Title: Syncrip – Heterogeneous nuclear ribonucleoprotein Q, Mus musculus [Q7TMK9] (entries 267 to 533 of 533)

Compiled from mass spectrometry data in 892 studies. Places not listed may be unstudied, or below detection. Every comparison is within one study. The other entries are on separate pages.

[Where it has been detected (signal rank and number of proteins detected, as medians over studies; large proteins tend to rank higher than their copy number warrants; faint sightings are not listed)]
• brown adipose tissue  no. 720 of 3800 (12 studies, middle half 580 to 880)
• cerebral cortex  no. 780 of 4400 (16 studies, middle half 540 to 940)
• brain  no. 780 of 4400 (45 studies, middle half 600 to 1100)
• proximal colon  no. 910 of 5900 (1 study)
• renal proximal tubule cells  no. 530 of 2000 (1 study)
• cardiac endothelial cells  no. 540 of 2100 (1 study)
• skeletal muscle  no. 680 of 3300 (15 studies, middle half 560 to 900)
• liver  no. 810 of 4500 (95 studies, middle half 540 to 1000)
• RIL-175 cells  no. 530 of 1900 (1 study)
• peritoneal mast cells  no. 830 of 4700 (1 study)
• cecal contents (microbial community with Mus musculus)  no. 520 of 1800 (1 study)
• aortic root  no. 600 of 2400 (1 study)
• colon tuft cells  no. 350 of 830 (1 study)
• colon secretory progenitor cells  no. 420 of 1100 (1 study)
• kidney cortex  no. 520 of 1800 (1 study)
• J774A.1 cells (Mus musculus with Mycobacterium smegmatis)  no. 260 of 430 (1 study)
• colon enterocytes  no. 490 of 1500 (1 study)
• brain endothelial cells  no. 700 of 3100 (7 studies, 200 to 1100)
• ileum  no. 510 of 1600 (3 studies, 350 to 830)
• monocytic MDSCs  no. 550 of 1900 (1 study)
• suprachiasmatic nucleus  no. 500 of 1500 (1 study)
• frontal cortex  no. 970 of 5400 (2 studies, 880 to 1100)
• skeletal muscle endothelial cells  no. 380 of 810 (1 study)
• heart endothelial cells  no. 380 of 820 (1 study)
• kidney  no. 930 of 4800 (28 studies, middle half 660 to 1100)
• midbrain  no. 960 of 5100 (1 study)
• oocytes  no. 610 of 2000 (7 studies, 350 to 1000)
• intestinal crypts  no. 830 of 3800 (2 studies, 150 to 1500)
• tibialis anterior muscle  no. 610 of 2000 (3 studies, 580 to 880)
• colonic mucus  no. 540 of 1500 (1 study)
• back skin dermis  no. 600 of 1900 (1 study)
• striatum  no. 970 of 4900 (8 studies, middle half 800 to 1300)
• prostate  no. 780 of 3100 (2 studies, 700 to 850)
• bone marrow-derived macrophages (Mus musculus with Mycobacterium avium)  no. 650 of 2100 (1 study)
• lens fiber cells  no. 670 of 2300 (1 study)
• blood plasma  no. 690 of 2400 (1 study)
• oocytes and preimplantation embryos  no. 730 of 2600 (1 study)
• aortic arch  no. 630 of 1900 (2 studies, 380 to 890)
• 1-cell embryo  no. 710 of 2500 (1 study)
• ileum (Mus musculus with Schistosoma mansoni)  no. 470 of 1100 (1 study)
• extensor digitorum longus muscle  no. 840 of 3400 (2 studies, 830 to 850)
• kidney (Mus musculus with Mouse kidney parvovirus)  no. 670 of 2100 (1 study)
• heart  no. 860 of 3400 (34 studies, middle half 640 to 980)
• intestinal dendritic cells  no. 360 of 580 (1 study)
• heart infarct border zone  no. 810 of 2900 (1 study)
• gastrocnemius muscle  no. 850 of 3100 (6 studies, 540 to 2200)
• spinal cord  no. 880 of 3300 (5 studies, 540 to 2000)
• cardiomyocytes  no. 620 of 1600 (4 studies, 520 to 920)
• MII oocytes  no. 970 of 3800 (4 studies, 370 to 1300)
• thalamus  no. 1100 of 5200 (2 studies, 840 to 1400)
• gastric epithelial cells  no. 1100 of 4400 (1 study)
• liver-recruited macrophages  no. 1100 of 4600 (1 study)
• immortalized macrophages  no. 710 of 1900 (1 study)
• heart left ventricle  no. 810 of 2500 (6 studies, 450 to 970)
• late 1-cell embryo  no. 1200 of 5200 (2 studies, 1100 to 1200)
• corpus callosum  no. 1200 of 5100 (2 studies, 1000 to 1300)
• cornea  no. 550 of 1100 (1 study)
• peripheral nerve  no. 900 of 2900 (1 study)
• EpH4 cells  no. 710 of 1800 (1 study)
• tendon  no. 920 of 3000 (2 studies, 820 to 1000)
• superior mesenteric artery  no. 840 of 2400 (1 study)
• hepatocytes  no. 1100 of 3900 (5 studies, 540 to 2200)
• synovial fluid  no. 770 of 2000 (1 study)
• spleen T cells  no. 1000 of 3300 (1 study)
• saliva  no. 960 of 2700 (1 study)
• pulmonary artery smooth muscle cells  no. 880 of 2200 (1 study)
• late 2-cell embryo  no. 1400 of 5200 (2 studies, 1300 to 1400)
• nucleus accumbens  no. 820 of 1900 (3 studies, 620 to 1500)
• flexor digitorum brevis muscle  no. 770 of 1700 (1 study)
• cortex  no. 1100 of 3400 (4 studies, 390 to 2800)
• 4-cell embryo  no. 890 of 2000 (3 studies, 700 to 1100)
• 2-cell embryo  no. 930 of 2200 (1 study)
• motor cortex  no. 900 of 2100 (1 study)
• hypothalamus  no. 1200 of 3900 (9 studies, middle half 860 to 1700)
• middle cerebral artery  no. 660 of 1100 (1 study)
• caudate putamen  no. 780 of 1500 (1 study)
• circle of Willis  no. 1300 of 4000 (1 study)
• quadriceps muscle  no. 1200 of 3100 (3 studies, 520 to 1400)
• ventral mesencephalon  no. 820 of 1500 (1 study)
• skeletal muscle fibers  no. 860 of 1600 (2 studies, 510 to 1200)
• olfactory bulb  no. 1300 of 3600 (3 studies, 1100 to 1300)
• triceps brachii muscle  no. 1000 of 2000 (1 study)
• primary hepatocytes  no. 1600 of 4900 (2 studies, 1200 to 2000)
• small mesenteric artery  no. 740 of 1100 (1 study)
• medial forebrain bundle  no. 890 of 1500 (1 study)
• sperm  no. 1600 of 4600 (2 studies, 1400 to 1900)
• ascites  no. 960 of 1500 (2 studies, 690 to 1200)
• medial prefrontal cortex  no. 1400 of 2400 (1 study)
• nucleus pulposus  no. 1900 of 4300 (1 study)
• cerebrospinal fluid  no. 1600 of 2800 (1 study)
• kidney tubules  no. 2300 of 6100 (2 studies, 2200 to 2400)

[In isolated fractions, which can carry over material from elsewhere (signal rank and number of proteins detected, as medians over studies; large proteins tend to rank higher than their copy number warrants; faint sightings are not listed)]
• MC38 cells, culture medium  no. 2 of 1800 (1 study)
• iKras PDAC cells, RNA-bound proteins (OOPS interface)  no. 14 of 2200 (1 study)
• embryonic fibroblasts, chromatin gradient fraction 2  no. 41 of 1900 (1 study)
• embryonic fibroblasts, chromatin gradient fraction 4  no. 41 of 1900 (1 study)
• forebrain excitatory neurons, nucleus  no. 51 of 2100 (1 study)
• pluripotent stem cells, chromatin  no. 87 of 5600 (1 study)
• embryonic fibroblasts, chromatin gradient fraction 3  no. 53 of 990 (1 study)
• blood plasma, extracellular vesicles  no. 66 of 1500 (1 study)
• mesothelial cells, membranes  no. 150 of 6000 (1 study)
• pancreas, soluble fraction  no. 120 of 4000 (1 study)
• retina, membranes  no. 130 of 4200 (1 study)
• C2C12 cells, nucleus  no. 150 of 5800 (1 study)
• J774 macrophages, light membranes  no. 110 of 3100 (1 study)
• embryonic stem cells, nucleus  no. 140 of 4200 (3 studies, 49 to 210)
• brain, pericentric heterochromatin  no. 130 of 2800 (1 study)
• brain, nucleus  no. 140 of 3100 (1 study)
• bone marrow, membranes  no. 240 of 8500 (1 study)
• bone marrow, cytoplasm  no. 240 of 7300 (1 study)
• liver, nucleus  no. 140 of 2800 (1 study)
• embryonic stem cells, nuclear extract  no. 160 of 3200 (2 studies, 80 to 240)
• frontal cortex, synaptosomes  no. 180 of 3000 (1 study)
• hepatic stellate cells, membranes  no. 210 of 3900 (1 study)
• leptotene/zygotene spermatocytes, chromatin  no. 140 of 1700 (1 study)
• C2C12 cells, cytoplasm  no. 290 of 6900 (1 study)
• mesothelial cells, cytosol  no. 230 of 4200 (1 study)
• pachytene/diplotene/diakinesis spermatocytes, chromatin  no. 160 of 2000 (1 study)
• brain endothelial cells, extracellular vesicles  no. 250 of 4900 (1 study)
• liver, pericentric heterochromatin  no. 170 of 2100 (1 study)
• small intestinal epithelial cells, cytosol  no. 260 of 4900 (1 study)
• MH-S cells, extracellular vesicles  no. 260 of 4300 (1 study)
• embryonic fibroblasts, membranes  no. 250 of 3700 (1 study)
• hepatic stellate cells, cytosol  no. 240 of 3100 (1 study)
• liver, post-nuclear supernatant  no. 270 of 3800 (1 study)
• small intestinal epithelial cells, membranes  no. 350 of 6400 (1 study)
• macrophages, ribosomes  no. 170 of 1400 (1 study)
• gonadal white adipocytes, culture medium  no. 380 of 6900 (1 study)
• retina outer nuclear layer, outer nuclear layer  no. 260 of 3200 (1 study)
• gastrocnemius muscle, soluble fraction  no. 310 of 4300 (1 study)
• induced regulatory T cells, cell surface  no. 240 of 2400 (1 study)
• embryonic stem cells, cytosol  no. 280 of 3300 (1 study)
• kidney, extracted fraction  no. 240 of 2300 (1 study)
• embryonic stem cells, ribosome-associated proteins  no. 140 of 730 (1 study)
• T-cell blasts, exosomes  no. 300 of 3100 (1 study)
• embryonic tissues, ribosomes  no. 130 of 570 (1 study)
• bone marrow-derived dendritic cells, phagosomes  no. 260 of 2300 (1 study)
• brain, RNA-bound proteins (XRNAX)  no. 140 of 670 (1 study)
• embryonic stem cells, ribosome pellet  no. 150 of 730 (1 study)
• 9091 pancreatic cancer cells, culture medium  no. 300 of 2700 (1 study)
• bone marrow neutrophils, neutrophil extracellular traps  no. 390 of 4600 (1 study)
• T-cell blasts, T-cell immunological synaptosomes  no. 330 of 3300 (1 study)
• SCLC cells, extracellular vesicles  no. 280 of 2300 (1 study)
• brain endothelial cells, culture medium  no. 260 of 2000 (1 study)
• bone marrow neutrophils, neutrophil extracellular traps (Mus musculus with SFTS virus)  no. 380 of 4200 (1 study)
• cortical cultures, culture medium (Mus musculus with Human alphaherpesvirus 1)  no. 300 of 2600 (1 study)
• liver, nuclear extract  no. 480 of 6500 (1 study)
• retina photoreceptor segments, photoreceptor segments  no. 330 of 3000 (1 study)
• 4T1 cells, extracellular vesicles  no. 210 of 1100 (1 study)
• Neuro-2a cells, insoluble fraction  no. 180 of 800 (1 study)
• GT1-7 cells, mitochondria  no. 390 of 3400 (1 study)
• liver, extracellular matrix  no. 380 of 2800 (1 study)
• MIN6 cells, culture medium  no. 230 of 1100 (1 study)
• cortical neurons, membranes  no. 310 of 1900 (1 study)
• B16-F10 cells, protein aggregates  no. 260 of 1400 (1 study)
• embryonic stem cells, chromatin  no. 420 of 3400 (6 studies, 120 to 690)
• lung, soluble fraction  no. 320 of 1900 (1 study)
• cortical cultures, culture medium  no. 370 of 2500 (1 study)
• neocortex, 80S ribosomes  no. 350 of 2200 (1 study)
• primary myoblasts, cytoplasm  no. 460 of 3800 (1 study)
• splenic dendritic cells, intracellular compartment  no. 290 of 1500 (1 study)
• lung, nuclear extract  no. 660 of 7400 (1 study)
• kidney, nuclear extract  no. 660 of 7200 (1 study)
• 8661 pancreatic cancer cells, culture medium  no. 400 of 2600 (1 study)
• stem cells, chromatin  no. 520 of 4300 (1 study)
• lung, insoluble fraction  no. 360 of 2000 (1 study)
• cerebral cortex, cytosol  no. 760 of 8200 (1 study)
• pancreas, extracellular matrix-enriched fraction  no. 300 of 1200 (1 study)
• liver, cytoplasm  no. 700 of 6600 (1 study)
• cancer-associated fibroblasts, culture medium  no. 500 of 3400 (1 study)
• testis, 80S ribosomes  no. 320 of 1400 (1 study)
• dermal microvascular endothelial cells, extracellular vesicles  no. 500 of 3300 (1 study)
• astrocytes, culture medium  no. 520 of 3400 (1 study)
• pancreatic cancer cells, culture medium  no. 480 of 2800 (1 study)
• GT1-7 cells, light organelle pellet  no. 540 of 3500 (1 study)
• embryonic stem cells, mitotic chromosomes  no. 510 of 3100 (1 study)
• heart left ventricle, soluble fraction  no. 570 of 3800 (1 study)
• neocortex, polysomes  no. 410 of 2000 (1 study)
• iKras PDAC cells, OOPS organic phase  no. 470 of 2600 (1 study)
• skeletal muscle, soluble fraction  no. 520 of 3100 (1 study)
• bone marrow-derived macrophages, phagosomes  no. 450 of 2100 (1 study)
• hippocampus, cytosol  no. 870 of 7800 (1 study)
• E0771 LM2 cells, plasma membrane  no. 580 of 3300 (1 study)
• heart, membranes  no. 700 of 4900 (1 study)
• bone marrow-derived macrophages, culture medium  no. 350 of 1200 (1 study)
• hepatocytes, culture medium  no. 380 of 1400 (1 study)
• primary hepatocytes, culture medium  no. 560 of 2900 (1 study)
• primary hepatocytes, insoluble fraction  no. 500 of 2200 (1 study)
• embryonic fibroblasts, cytoplasm  no. 490 of 2000 (1 study)
• epiblast stem cells, chromatin  no. 740 of 4000 (1 study)
• brown adipocytes, mitochondria  no. 680 of 3200 (1 study)
• dental epithelium, nucleus  no. 540 of 2000 (1 study)
• inferior colliculus, synaptosome-enriched P2 fraction  no. 830 of 4700 (1 study)
• early differentiated embryonic stem cells, chromatin  no. 800 of 4200 (1 study)
• skeletal muscle, insoluble fraction  no. 530 of 1800 (1 study)
• hippocampus, autophagic vesicles  no. 540 of 1800 (1 study)
• liver, mitochondria  no. 670 of 2700 (1 study)
• spinal cord, insoluble fraction  no. 810 of 3800 (1 study)
• cerebral cortex, synaptoneurosomes  no. 1200 of 8600 (1 study)
• RAW264.7 cells, phagosomes  no. 710 of 2800 (1 study)
• brain, membranes  no. 820 of 3700 (2 studies, 590 to 1100)
• liver, membranes  no. 830 of 3500 (1 study)
• cerebral cortex, synaptosomes  no. 1200 of 6400 (2 studies, 990 to 1400)
• hippocampus, synaptosomes  no. 1100 of 4900 (4 studies, 870 to 1500)
• striatum, synaptosomes  no. 1600 of 7800 (1 study)

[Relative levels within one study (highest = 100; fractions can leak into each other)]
• blastocyst 100, morula 56, 8-cell embryo 6, 4-cell embryo 6, down to metaphase II oocytes 3
• thymus 100, spleen 59, lung 21, kidney 11
• morula 100, blastocyst 97, 8-cell embryo 61, MII oocytes 32, down to late 2-cell embryo 23
• small intestine 100, bone marrow 76, large intestine 69, gonadal adipose tissue 64, down to kidney 36
• paw skin 100, dorsal root ganglion 75, sciatic nerve 37, dorsal spinal cord 35
• fractions of neural stem cells: nucleus 100, cytosol 53, whole 31
• fractions of 4T1 cells: large extracellular vesicles 100, blebbisomes 71, 2800 g pellet 61, small extracellular vesicles 53, down to motile vesicles 22

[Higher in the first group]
• 8-cell embryo vs 4-cell embryo, in mouse oocytes and preimplantation embryos: 2.2-fold (n=3)
• LPS + IL-4 stimulation vs naive, in primary B cells from mouse lymph nodes, activated in culture: 1.7-fold (n=3)
• activated vs naive, in primary B cells from mouse lymph nodes: 1.8-fold (n=3)
• LPS and IL-4 (24 h) vs naive, in CD19+ B cells sorted from lymph nodes of adult C57BL/6 mice: 1.7-fold (n=3)
• anti-IgM (40 h) vs naive, in B cells purified from lymph nodes of adult C57BL/6 mice: 2-fold (n=3)
• anti-IgM + anti-CD40 (40 h) vs naive, in B cells purified from lymph nodes of adult C57BL/6 mice: 2-fold (n=3)
• anti-IgM + anti-CD40 + IL-4 (40 h) vs naive, in B cells purified from lymph nodes of adult C57BL/6 mice: 1.9-fold (n=3)
• anti-IgM + IL-4 (40 h) vs naive, in B cells purified from lymph nodes of adult C57BL/6 mice: 1.8-fold (n=3)
• blastocyst vs full-grown oocyte, in blastocysts from C57BL/6J female x PWK/PhJ male mice, cultured in vitro from 8-cell embryos vs full-grown oocytes of C57BL/6J female mice: 2.4-fold (n=2)
• neonatal vs normal-hearing adult, in cochleae of male BALB/c mice vs cochleae of adult male BALB/c mice: 2.6-fold (n=3)
• heterozygous Chchd10 mutant knock-in vs wild type, in heart tissue of mice: 1.4-fold (n=4)
• AAV wild-type Rbm20 vs PBS, in wild-type mice, in hearts of mice: 1.7-fold (n=4)
• unilateral ureteral obstruction vs sham operation, in kidney of adult mice: 2-fold (n=5)
• DEN-induced tumor vs nontumor tissue of DEN-treated mice, in mitochondria isolated from liver of adult C3H/HeJ mice: 1.9-fold (n=9)
• MYC-driven hepatocellular carcinoma (MYC on) vs normal liver (MYC off), in liver of LAP-tTA/tetO-MYC mice: 1.6-fold (n=9)
• 8F mini-oocytes (day 21) vs in vivo fully grown oocytes, in oocyte-like cells (mini-oocytes) induced in culture from mouse embryonic stem cells vs fully grown oocytes collected from ovaries of mice: 1.5-fold (n=3)
• morula vs 8-cell embryo, in mouse oocytes and pre-implantation embryos, zona pellucida removed: 8.4-fold (n=2)
• morula vs 8-cell embryo, in mouse oocytes and preimplantation embryos: 1.5-fold (n=3)
• 24 h activation with anti-CD3/CD28 vs resting, young mice, in naive CD4+ T cells purified from spleens of mice: 1.6-fold (n=3)
• Maea conditional knockout vs wild type, in sorted blood reticulocytes of mice: 1.4-fold (n=3)
• Ube2h conditional knockout vs wild type, in sorted blood reticulocytes of mice: 1.8-fold (n=3)
• Ypel5 conditional knockout vs wild type, in sorted blood reticulocytes of mice: 1.4-fold (n=3)
• Ube2h conditional knockout (Vav1-Cre) vs wild type, in sorted blood reticulocytes of mice: 1.8-fold (n=3)
• Maea conditional knockout (Vav1-Cre) vs wild type, in sorted blood reticulocytes of mice: 1.9-fold (n=2)
• Pkp2 conditional knockout vs control, in right ventricle of mice: 1.6-fold (n=5)
• activated (CD11a-positive) vs control (CD11a-negative) CD4+ T cells, in P2rx7 knockout mice, in flow-sorted splenic CD4+ T cells from Plasmodium chabaudi-infected mice at day 6 of infection: 1.7-fold (n=3)

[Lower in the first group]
• trametinib plus nintedanib (7 days) vs untreated, in secreted proteins in concentrated culture supernatant of mouse 9091 pancreatic cancer cells: 1.7-fold (n=3)
• M1 polarisation vs M0, wild-type macrophages, in conditioned medium (secretome) of cultured wild-type mouse bone marrow-derived macrophages: 1.8-fold (n=4)
• aged vs postnatal day 25, in brain of mice: 3.6-fold (n=3)
• 4 weeks vs 1 week of age, in brain of C57BL/6J mice: 2-fold (n=9)
• 3 months vs 1 month old, wild type, in crude synaptic vesicle fraction from brains of mice: 1.5-fold (n=3)
• 12 weeks high-fat diet vs chow diet, in wild type, in brown adipose tissue of mice: 1.3-fold (n=4)
• CRM12 C. rodentium-attached cells (6 dpi) vs uninfected, in EpCAM+ colonic epithelial cells sorted from distal colon of C57BL/6 mice: 1.4-fold (n=3)
• day 4 neutrophils vs day 0 progenitors, control cells, in neutrophils differentiated from mouse Hoxb8 cells for 4 days vs mouse Hoxb8 cell-derived progenitors, before differentiation: 1.9-fold (n=3)
• differentiated enterocyte-like state (Wnt inhibition with IWP-2) vs crypt-like state (Wnt stimulation with CHIR99021), in mini-gut organoids grown from mouse Lgr5+ intestinal stem cells in Matrigel: 1.5-fold (n=3)
• differentiated (Wnt inhibition, IWP-2) vs crypt-like (Wnt stimulation, CHIR99021), in mini-gut organoids grown in Matrigel from mouse Lgr5+ intestinal stem cells: 1.5-fold (n=3)
• 4 weeks vs 1 week of age, in kidney of C57BL/6J mice: 1.7-fold (n=10)
• postnatal day 15 vs day 10, in oocytes isolated from mouse ovaries: 1.8-fold (n=6)
• 14-week-old vs 4-week-old females, in sciatic nerve of C57BL/6J mice: 1.5-fold (n=3)

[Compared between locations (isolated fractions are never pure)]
• MoVes vs small EVs, in extracellular vesicles from mouse 4T1 breast cancer cells: 2.1-fold lower (n=3)
• MoVes vs large EVs, in extracellular vesicles from mouse 4T1 breast cancer cells: 5.2-fold lower (n=3)
• brain capillary fraction vs whole brain lysate, in Mus musculus: 2.2-fold lower (n=4)
• isolated brain endothelial cells vs full brain tissue, in Mus musculus: 1.7-fold higher (n=4)
• dorsal spinal cord vs dorsal root ganglia, in Mus musculus: 2.1-fold lower (n=6)
• liver vs brain, in Mus musculus: 1.6-fold higher (n=2)
• lung vs kidney, in Mus musculus: 1.7-fold higher (n=3)
• nucleus vs whole cell input, in mouse neural stem cells: 3.2-fold higher (n=4)
• nucleus vs cytosol, in mouse neural stem cells: 1.8-fold higher (n=4)
• TIS vs parental cell lysate, in Mus musculus T-cell blasts: 1.9-fold lower (n=3)
• TIS vs parental cell lysate, in Mus musculus T-cell blasts: 3.4-fold lower (n=3)
• exosomes vs parental cell lysate, in Mus musculus T-cell blasts: 2.2-fold higher (n=3)

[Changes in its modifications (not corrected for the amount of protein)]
• S249 phosphorylation (Q7TMK9): TNF vs untreated, both insulin-stimulated, in mouse 3T3-L1 adipocytes differentiated in culture: 2-fold higher (n=4)
• S249 phosphorylation (Q7TMK9): TNF vs untreated, both unstimulated, in mouse 3T3-L1 adipocytes differentiated in culture: 2.6-fold higher (n=4)
• Y373 phosphorylation (Q7TMK9): full-length Fgfr2 overexpression vs GFP, in mouse NMuMG mammary epithelial cells stably expressing the indicated construct: quantified only in Fgfr2-FL (n=4)
• Y373 phosphorylation (Q7TMK9): Fgfr2 lacking exon 18 overexpression vs GFP, in mouse NMuMG mammary epithelial cells stably expressing the indicated construct: quantified only in Fgfr2-dE18 (n=4)
• Y373 phosphorylation (Q7TMK9): Fgfr2 lacking exon 18 vs full-length Fgfr2, in mouse NMuMG mammary epithelial cells stably expressing the indicated construct: 1.8-fold higher (n=4)